Neurospora crassa NCU09432 SNARE-dependent exocytosis protein

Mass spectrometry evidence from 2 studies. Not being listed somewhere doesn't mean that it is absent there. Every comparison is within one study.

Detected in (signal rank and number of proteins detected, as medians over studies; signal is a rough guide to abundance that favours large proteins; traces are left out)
conidia  no. 1800 of 3600 (1 study)
mycelium  no. 2100 of 3600 (1 study)
cultured cells  no. 2100 of 3600 (1 study)